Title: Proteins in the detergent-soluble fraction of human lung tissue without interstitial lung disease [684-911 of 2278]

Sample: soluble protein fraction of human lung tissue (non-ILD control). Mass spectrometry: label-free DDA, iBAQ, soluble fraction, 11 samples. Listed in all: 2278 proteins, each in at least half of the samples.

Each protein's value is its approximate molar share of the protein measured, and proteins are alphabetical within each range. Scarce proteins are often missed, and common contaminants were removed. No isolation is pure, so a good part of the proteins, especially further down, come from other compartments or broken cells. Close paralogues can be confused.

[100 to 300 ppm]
Alpha-adducin (ADD1) [P35611]: usual location: cytoplasm and cytoskeleton; Adenosine kinase (ADK) [P55263]: usual location: nucleus and cytoplasm; Anterior gradient protein 2 homolog (AGR2) [O95994]: usual location: secreted and endoplasmic reticulum; Aldehyde dehydrogenase family 3 member A2 (ALDH3A2) [P51648]: usual location: microsome membrane and endoplasmic reticulum; Fructose-bisphosphate aldolase C (ALDOC) [P09972]; Polyunsaturated fatty acid 5-lipoxygenase (ALOX5) [P09917]: usual location: cytoplasm and nucleus; Beta-2-glycoprotein 1 (APOH) [P02749]: usual location: secreted; Coatomer subunit delta (ARCN1) [P48444]: usual location: cytoplasm and Golgi; ADP-ribosylation factor-like protein 8B (ARL8B) [Q9NVJ2]: usual location: late endosome membrane and lysosome; Sarcoplasmic/endoplasmic reticulum calcium ATPase 2 (ATP2A2) [P16615]: usual location: endoplasmic reticulum and sarcoplasmic reticulum membrane; ATP synthase peripheral stalk subunit OSCP, mitochondrial (ATP5PO) [P48047]: usual location: mitochondrion; Complement component 1 Q subcomponent-binding protein, mitochondrial (C1QBP) [Q07021]: usual location: mitochondrion and nucleus; Calumenin (CALU) [O43852]: usual location: endoplasmic reticulum and Golgi; Cullin-associated NEDD8-dissociated protein 1 (CAND1) [Q86VP6]: usual location: cytoplasm and nucleus; Calcyphosin (CAPS) [Q13938]: usual location: cytoplasm; Chromobox protein homolog 3 (CBX3) [Q13185]: usual location: nucleus; CD82 antigen (CD82) [P27701]: usual location: cell membrane and cytoplasmic vesicle; CDP-diacylglycerol--inositol 3-phosphatidyltransferase (CDIPT) [O14735]: usual location: endoplasmic reticulum and cell membrane; Complement factor H (CFH) [P08603]: usual location: secreted; Cytoskeleton-associated protein 4 (CKAP4) [Q07065]: usual location: endoplasmic reticulum and cell membrane; Claudin-5 (CLDN5) [O00501]: usual location: cell junction and tight junction; Calponin-3 (CNN3) [Q15417].
Coatomer subunit beta (COPB1) [P53618]: usual location: cytoplasm and Golgi; Coatomer subunit beta' (COPB2) [P35606]: usual location: cytoplasm and cytosol; Coatomer subunit gamma-1 (COPG1) [Q9Y678]: usual location: cytoplasm and Golgi; Coronin-1B (CORO1B) [Q9BR76]: usual location: cytoplasm and cytoskeleton; Copine-1 (CPNE1) [Q99829]: usual location: nucleus and cytoplasm; Copine-3 (CPNE3) [O75131]: usual location: nucleus and cytoplasm; Catenin beta-1 (CTNNB1) [P35222]: usual location: cytoplasm and nucleus; NADH-cytochrome b5 reductase 1 (CYB5R1) [Q9UHQ9]: usual location: membrane; N(G),N(G)-dimethylarginine dimethylaminohydrolase 1 (DDAH1) [O94760]; Dehydrogenase/reductase SDR family member 7 (DHRS7) [Q9Y394]: usual location: endoplasmic reticulum; Dihydrolipoyl dehydrogenase, mitochondrial (DLD) [P09622]: usual location: mitochondrion and nucleus; Dihydrolipoyllysine-residue succinyltransferase component of 2-oxoglutarate dehydrogenase complex, mitochondrial (DLST) [P36957]: usual location: mitochondrion and nucleus; Aspartyl aminopeptidase (DNPEP) [Q9ULA0]: usual location: cytoplasm; Eukaryotic translation initiation factor 2 subunit 1 (EIF2S1) [P05198]: usual location: cytoplasm and stress granule; Eukaryotic translation initiation factor 2 subunit 2 (EIF2S2) [P20042]: usual location: cytoplasm and cytosol; Band 4.1-like protein 2 (EPB41L2) [O43491]: usual location: cytoplasm and cytoskeleton; Electron transfer flavoprotein subunit beta (ETFB) [P38117]: usual location: mitochondrion; Fibulin-2 (FBLN2) [P98095]: usual location: secreted and extracellular space; Fermitin family homolog 3 (FERMT3) [Q86UX7]: usual location: cell projection and podosome; Peptidyl-prolyl cis-trans isomerase FKBP2 (FKBP2) [P26885]: usual location: endoplasmic reticulum; Guanylate-binding protein 1 (GBP1) [P32455]: usual location: cytoplasmic vesicle membrane and Golgi; ATPase GET3 (GET3) [O43681]: usual location: cytoplasm and endoplasmic reticulum.
Glutaredoxin-1 (GLRX) [P35754]: usual location: cytoplasm; Guanine nucleotide-binding protein G(s) subunit alpha isoforms XLas (GNAS) [Q5JWF2]: usual location: cell membrane and apical cell membrane; Glycerol-3-phosphate dehydrogenase 1-like protein (GPD1L) [Q8N335]: usual location: cytoplasm; Phospholipid hydroperoxide glutathione peroxidase GPX4 (GPX4) [P36969]: usual location: mitochondrion and cytoplasm; Beta-hexosaminidase subunit alpha (HEXA) [P06865]: usual location: lysosome; HLA class I histocompatibility antigen, B alpha chain (HLA-B) [P01889]: usual location: cell membrane and endoplasmic reticulum; HLA class II histocompatibility antigen, DP alpha 1 chain (HLA-DPA1) [P20036]: usual location: cell membrane and endoplasmic reticulum; Signal peptide peptidase (HM13) [Q8TCT9]: usual location: endoplasmic reticulum and membrane; Heterogeneous nuclear ribonucleoprotein U-like protein 2 (HNRNPUL2) [Q1KMD3]: usual location: nucleus; Immunoglobulin heavy constant gamma 3 (IGHG3) [P01860]: usual location: secreted and cell membrane; Immunoglobulin heavy constant gamma 4 (IGHG4) [P01861]: usual location: secreted and cell membrane; Interleukin enhancer-binding factor 3 (ILF3) [Q12906]: usual location: nucleus and nucleolus; Inter-alpha-trypsin inhibitor heavy chain H1 (ITIH1) [P19827]: usual location: secreted; Inter-alpha-trypsin inhibitor heavy chain H2 (ITIH2) [P19823]: usual location: secreted; Laminin subunit beta-2 (LAMB2) [P55268]: usual location: secreted and extracellular space; Lysosome-associated membrane glycoprotein 2 (LAMP2) [P13473]: usual location: lysosome and endosome membrane; Lysosome-associated membrane glycoprotein 3 (LAMP3) [Q9UQV4]: usual location: cell surface and lysosome; Lysosomal acid lipase/cholesteryl ester hydrolase (LIPA) [P38571]: usual location: lysosome; Lipoma-preferred partner (LPP) [Q93052]: usual location: nucleus and cytoplasm; Amine oxidase [flavin-containing] B (MAOB) [P27338]: usual location: mitochondrion; Microtubule-associated protein 4 (MAP4) [P27816]: usual location: cytoplasm and cytoskeleton; Microtubule-associated protein RP/EB family member 1 (MAPRE1) [Q15691]: usual location: cytoplasm and cytoskeleton.
Cell surface glycoprotein MUC18 (MCAM) [P43121]: usual location: membrane; Matrix metalloproteinase-9 (MMP9) [P14780]: usual location: secreted and extracellular space; MOB kinase activator 1A (MOB1A) [Q9H8S9]; Macrophage mannose receptor 1 (MRC1) [P22897]: usual location: endosome membrane and cell membrane; S-methyl-5'-thioadenosine phosphorylase (MTAP) [Q13126]: usual location: cytoplasm and nucleus; Myeloid-derived growth factor (MYDGF) [Q969H8]: usual location: secreted and endoplasmic reticulum; Myosin light chain kinase, smooth muscle (MYLK) [Q15746]: usual location: cytoplasm and cell projection; Nicotinamide phosphoribosyltransferase (NAMPT) [P43490]: usual location: nucleus and cytoplasm; Protein NDRG1 (NDRG1) [Q92597]: usual location: cytoplasm and cytosol; Protein Niban 2 (NIBAN2) [Q96TA1]: usual location: cytoplasm and cytosol; Nidogen-1 (NID1) [P14543]: usual location: secreted and extracellular space; 2-oxoglutarate dehydrogenase complex component E1 (OGDH) [Q02218]: usual location: mitochondrion and nucleus; Ubiquitin thioesterase OTUB1 (OTUB1) [Q96FW1]: usual location: cytoplasm; Proliferation-associated protein 2G4 (PA2G4) [Q9UQ80]: usual location: cytoplasm and nucleus; Poly(rC)-binding protein 2 (PCBP2) [Q15366]: usual location: nucleus and cytoplasm; Pyruvate dehydrogenase E1 component subunit alpha, somatic form, mitochondrial (PDHA1) [P08559]: usual location: mitochondrion; Pyruvate dehydrogenase E1 component subunit beta, mitochondrial (PDHB) [P11177]: usual location: mitochondrion; Astrocytic phosphoprotein PEA-15 (PEA15) [Q15121]: usual location: cytoplasm; Xaa-Pro dipeptidase (PEPD) [P12955]; Polymeric immunoglobulin receptor (PIGR) [P01833]: usual location: cell membrane and secreted; Podocalyxin (PODXL) [O00592]: usual location: apical cell membrane and cell projection; Inorganic pyrophosphatase 2, mitochondrial (PPA2) [Q9H2U2]: usual location: mitochondrion.
Calcineurin subunit B type 1 (PPP3R1) [P63098]: usual location: cytoplasm and cytosol; Palmitoyl-protein thioesterase 1 (PPT1) [P50897]: usual location: lysosome and secreted; cAMP-dependent protein kinase catalytic subunit alpha (PRKACA) [P17612]: usual location: cytoplasm and cell membrane; cAMP-dependent protein kinase type II-alpha regulatory subunit (PRKAR2A) [P13861]: usual location: cytoplasm and cell membrane; Protein kinase C epsilon type (PRKCE) [Q02156]: usual location: cytoplasm and cytoskeleton; Protein arginine N-methyltransferase 1 (PRMT1) [Q99873]: usual location: nucleus and nucleoplasm; Tyrosine-protein phosphatase non-receptor type 6 (PTPN6) [P29350]: usual location: cytoplasm and nucleus; Transcriptional activator protein Pur-alpha (PURA) [Q00577]: usual location: nucleus; Ras-related protein Rab-11B (RAB11B) [Q15907]: usual location: recycling endosome membrane and cytoplasmic vesicle; Ras-related protein Rab-18 (RAB18) [Q9NP72]: usual location: endoplasmic reticulum and Golgi; Ras-related protein Rab-21 (RAB21) [Q9UL25]: usual location: endoplasmic reticulum and Golgi; Ras-related protein Rab-5B (RAB5B) [P61020]: usual location: cell membrane and early endosome membrane; Ras-related protein Rab-8A (RAB8A) [P61006]: usual location: cell membrane and Golgi; RNA-binding protein Raly (RALY) [Q9UKM9]: usual location: nucleus; Ras-related protein Rap-2b (RAP2B) [P61225]: usual location: recycling endosome membrane; Large ribosomal subunit protein uL16 (RPL10) [P27635]: usual location: cytoplasm; Large ribosomal subunit protein uL15 (RPL27A) [P46776]: usual location: cytoplasm; Large ribosomal subunit protein eL28 (RPL28) [P46779]: usual location: cytoplasm; Large ribosomal subunit protein eL33 (RPL35A) [P18077]: usual location: cytoplasm; Large ribosomal subunit protein eL6 (RPL6) [Q02878]: usual location: cytoplasm and cytosol; Large ribosomal subunit protein uL30 (RPL7) [P18124]: usual location: cytoplasm; Large ribosomal subunit protein uL6 (RPL9) [P32969]: usual location: cytoplasm.
Small ribosomal subunit protein uS11 (RPS14) [P62263]: usual location: cytoplasm and nucleus; Small ribosomal subunit protein eS8 (RPS8) [P62241]: usual location: cytoplasm and membrane; Protein S100-A16 (S100A16) [Q96FQ6]: usual location: nucleus and nucleolus; Sterol carrier protein 2 (SCP2) [P22307]: usual location: peroxisome and cytoplasm; Signal peptidase complex catalytic subunit SEC11A (SEC11A) [P67812]: usual location: endoplasmic reticulum; Septin-11 (SEPTIN11) [Q9NVA2]: usual location: cytoplasm and cytoskeleton; Splicing factor, proline- and glutamine-rich (SFPQ) [P23246]: usual location: nucleus and cytoplasm; Sideroflexin-3 (SFXN3) [Q9BWM7]: usual location: mitochondrion; Adapter SH3BGRL (SH3BGRL) [O75368]: usual location: cytoplasm and cytosol; SH3 domain-binding glutamic acid-rich-like protein 2 (SH3BGRL2) [Q9UJC5]: usual location: nucleus; Tricarboxylate transport protein, mitochondrial (SLC25A1) [P53007]: usual location: mitochondrion; Mitochondrial 2-oxoglutarate/malate carrier protein (SLC25A11) [Q02978]: usual location: mitochondrion; SLC35A4 upstream open reading frame protein (SLC35A4) [L0R6Q1]: usual location: mitochondrion; Staphylococcal nuclease domain-containing protein 1 (SND1) [Q7KZF4]: usual location: cytoplasm and nucleus; Small nuclear ribonucleoprotein F (SNRPF) [P62306]: usual location: cytoplasm and cytosol; Signal peptidase complex subunit 3 (SPCS3) [P61009]: usual location: endoplasmic reticulum; Spectrin beta chain, erythrocytic (SPTB) [P11277]: usual location: cytoplasm and cytoskeleton; Spermidine synthase (SRM) [P19623]; Stress-induced-phosphoprotein 1 (STIP1) [P31948]: usual location: cytoplasm and nucleus; Syntaxin-7 (STX7) [O15400]: usual location: early endosome membrane; Heterogeneous nuclear ribonucleoprotein Q (SYNCRIP) [O60506]: usual location: cytoplasm and microsome; Thy-1 membrane glycoprotein (THY1) [P04216]: usual location: cell membrane.
Transmembrane emp24 domain-containing protein 5 (TMED5) [Q9Y3A6]: usual location: endoplasmic reticulum and Golgi; Protein kish-A (TMEM167A) [Q8TBQ9]: usual location: Golgi; Tropomodulin-3 (TMOD3) [Q9NYL9]: usual location: cytoplasm and cytoskeleton; Lamina-associated polypeptide 2, isoforms beta/gamma (TMPO) [P42167]: usual location: nucleus and cytoplasm; Protein disulfide-isomerase TMX3 (TMX3) [Q96JJ7]: usual location: endoplasmic reticulum; Transformer-2 protein homolog beta (TRA2B) [P62995]: usual location: nucleus; Twinfilin-2 (TWF2) [Q6IBS0]: usual location: cytoplasm and cytoskeleton; Cytochrome b-c1 complex subunit 1, mitochondrial (UQCRC1) [P31930]: usual location: mitochondrion; Cytochrome b-c1 complex subunit Rieske, mitochondrial (UQCRFS1) [P47985]: usual location: mitochondrion; Cytochrome b-c1 complex subunit 8 (UQCRQ) [O14949]: usual location: mitochondrion; Ubiquitin carboxyl-terminal hydrolase 5 (USP5) [P45974]: usual location: cytoplasm and stress granule; Non-selective voltage-gated ion channel VDAC3 (VDAC3) [Q9Y277]: usual location: mitochondrion and membrane; Vacuolar protein sorting-associated protein 29 (VPS29) [Q9UBQ0]: usual location: cytoplasm and membrane.

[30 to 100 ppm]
Alpha-centractin (ACTR1A) [P61163]: usual location: cytoplasm and cytoskeleton; Apoptosis-inducing factor 1, mitochondrial (AIFM1) [O95831]: usual location: mitochondrion and cytoplasm; Methylmalonate-semialdehyde/malonate-semialdehyde dehydrogenase [acylating], mitochondrial (ALDH6A1) [Q02252]: usual location: mitochondrion; AP-2 complex subunit beta (AP2B1) [P63010]: usual location: cell membrane and membrane; V-type proton ATPase subunit B, brain isoform (ATP6V1B2) [P21281]: usual location: apical cell membrane and melanosome; Bactericidal permeability-increasing protein (BPI) [P17213]: usual location: secreted and cytoplasmic granule membrane; Complement component C9 (C9) [P02748]: usual location: secreted and target cell membrane; Caveolin-2 (CAV2) [P51636]: usual location: nucleus and cytoplasm; Hematopoietic progenitor cell antigen CD34 (CD34) [P28906]: usual location: membrane; CD81 antigen (CD81) [P60033]: usual location: cell membrane and basolateral cell membrane; Cadherin-13 (CDH13) [P55290]: usual location: cell membrane and cytoplasm; CDGSH iron-sulfur domain-containing protein 2 (CISD2) [Q8N5K1]: usual location: endoplasmic reticulum and mitochondrion; Calponin-1 (CNN1) [P51911]; CB1 cannabinoid receptor-interacting protein 1 (CNRIP1) [Q96F85]; Coatomer subunit alpha (COPA) [P53621]: usual location: cytoplasm and Golgi; Drebrin-like protein (DBNL) [Q9UJU6]: usual location: cytoplasm and cytoskeleton; Dynactin subunit 3 (DCTN3) [O75935]: usual location: cytoplasm and cytoskeleton; L-xylulose reductase (DCXR) [Q7Z4W1]: usual location: membrane; DNA damage-binding protein 1 (DDB1) [Q16531]: usual location: cytoplasm and nucleus; Dual specificity protein phosphatase 3 (DUSP3) [P51452]: usual location: nucleus and cytoplasm; Eukaryotic translation initiation factor 3 subunit B (EIF3B) [P55884]: usual location: cytoplasm and stress granule; Eukaryotic translation initiation factor 3 subunit F (EIF3F) [O00303]: usual location: cytoplasm; Elongin-B (ELOB) [Q15370]: usual location: nucleus; EMILIN-1 (EMILIN1) [Q9Y6C2]: usual location: secreted and extracellular space; Endoplasmic reticulum aminopeptidase 1 (ERAP1) [Q9NZ08]: usual location: endoplasmic reticulum; Fumarate hydratase, mitochondrial (FH) [P07954]: usual location: mitochondrion and cytoplasm; Lysosomal alpha-glucosidase (GAA) [P10253]: usual location: lysosome.
Galactose mutarotase (GALM) [Q96C23]: usual location: cytoplasm; GDP-L-fucose synthase (GFUS) [Q13630]; Guanine nucleotide-binding protein G(i) subunit alpha-3 (GNAI3) [P08754]: usual location: cytoplasm and cell membrane; Glycerol-3-phosphate dehydrogenase [NAD(+)], cytoplasmic (GPD1) [P21695]: usual location: cytoplasm; Growth factor receptor-bound protein 2 (GRB2) [P62993]: usual location: nucleus and cytoplasm; Glyoxylate reductase/hydroxypyruvate reductase (GRHPR) [Q9UBQ7]; Heme oxygenase 1 (HMOX1) [P09601]: usual location: endoplasmic reticulum; Heterogeneous nuclear ribonucleoprotein F (HNRNPF) [P52597]: usual location: nucleus and nucleoplasm; Heat shock 70 kDa protein 4 (HSPA4) [P34932]: usual location: cytoplasm; Hypoxia up-regulated protein 1 (HYOU1) [Q9Y4L1]: usual location: endoplasmic reticulum; Immunoglobulin heavy constant mu (IGHM) [P01871]: usual location: secreted and cell membrane; Immunoglobulin heavy variable 3-74 (IGHV3-74) [A0A0B4J1X5]: usual location: secreted and cell membrane; Immunoglobulin lambda variable 1-47 (IGLV1-47) [P01700]: usual location: secreted and cell membrane; Immunoglobulin lambda variable 3-21 (IGLV3-21) [P80748]: usual location: secreted and cell membrane; Isochorismatase domain-containing protein 1 (ISOC1) [Q96CN7]; Integrin alpha-3 (ITGA3) [P26006]: usual location: cell membrane and cell projection; Integrin beta-6 (ITGB6) [P18564]: usual location: cell membrane and cell junction; Galectin-3-binding protein (LGALS3BP) [Q08380]: usual location: secreted and extracellular space; S-adenosylmethionine synthase isoform type-2 (MAT2A) [P31153]; Cytochrome c oxidase subunit 1 (MT-CO1) [P00395]: usual location: mitochondrion; Non-POU domain-containing octamer-binding protein (NONO) [Q15233]: usual location: nucleus and nucleolus; Cleavage and polyadenylation specificity factor subunit 5 (NUDT21) [O43809]: usual location: nucleus and cytoplasm; Bifunctional phosphoribosylaminoimidazole carboxylase/phosphoribosylaminoimidazole succinocarboxamide synthetase (PAICS) [P22234]; Protein-L-isoaspartate(D-aspartate) O-methyltransferase (PCMT1) [P22061]: usual location: cytoplasm and cytosol; PDZ and LIM domain protein 7 (PDLIM7) [Q9NR12]: usual location: cytoplasm and cytoskeleton; Periplakin (PPL) [O60437]: usual location: cell junction and desmosome; Protein phosphatase 1 regulatory subunit 14A (PPP1R14A) [Q96A00]: usual location: cytoplasm.
Protein phosphatase 1 regulatory subunit 7 (PPP1R7) [Q15435]: usual location: nucleus; Peroxiredoxin-4 (PRDX4) [Q13162]: usual location: cytoplasm and endoplasmic reticulum; Proteasome subunit alpha type-2 (PSMA2) [P25787]: usual location: cytoplasm and nucleus; 26S proteasome regulatory subunit 7 (PSMC2) [P35998]: usual location: cytoplasm; Prostaglandin reductase 1 (PTGR1) [Q14914]: usual location: cytoplasm; Serine/threonine-protein phosphatase 2A activator (PTPA) [Q15257]: usual location: cytoplasm and nucleus; Receptor-type tyrosine-protein phosphatase C (PTPRC) [P08575]: usual location: cell membrane and membrane raft; Dihydropteridine reductase (QDPR) [P09417]; Ran-specific GTPase-activating protein (RANBP1) [P43487]; Radixin (RDX) [P35241]: usual location: cell membrane and cytoplasm; Small ribosomal subunit protein eS26 (RPS26) [P62854]: usual location: cytoplasm and cytosol; Ribosome-binding protein 1 (RRBP1) [Q9P2E9]: usual location: endoplasmic reticulum; RNA transcription, translation and transport factor protein (RTRAF) [Q9Y224]: usual location: nucleus and cytoplasm; Secretory carrier-associated membrane protein 2 (SCAMP2) [O15127]: usual location: Golgi and recycling endosome membrane; Septin-10 (SEPTIN10) [Q9P0V9]: usual location: cytoplasm and cytoskeleton; Signal peptidase complex subunit 2 (SPCS2) [Q15005]: usual location: endoplasmic reticulum; Spectrin alpha chain, erythrocytic 1 (SPTA1) [P02549]: usual location: cytoplasm and cytoskeleton; Signal transducer and activator of transcription 1-alpha/beta (STAT1) [P42224]: usual location: cytoplasm and nucleus; Signal transducer and activator of transcription 3 (STAT3) [P40763]: usual location: cytoplasm and nucleus; TAR DNA-binding protein 43 (TARDBP) [Q13148]: usual location: nucleus and cytoplasm; Tubulin-folding cofactor B (TBCB) [Q99426]: usual location: cytoplasm and cytoskeleton; Protein TFG (TFG) [Q92734]: usual location: endoplasmic reticulum; Metalloproteinase inhibitor 3 (TIMP3) [P35625]: usual location: secreted and extracellular space; Transmembrane protein 43 (TMEM43) [Q9BTV4]: usual location: endoplasmic reticulum and nucleus; Transcription intermediary factor 1-beta (TRIM28) [Q13263]: usual location: nucleus; Tubulin alpha-4A chain (TUBA4A) [P68366]: usual location: cytoplasm and cytoskeleton; General vesicular transport factor p115 (USO1) [O60763]: usual location: cytoplasm and cytosol.
Ubiquitin carboxyl-terminal hydrolase 14 (USP14) [P54578]: usual location: cytoplasm and cell membrane; Vesicle-associated membrane protein-associated protein A (VAPA) [Q9P0L0]: usual location: endoplasmic reticulum and cell membrane.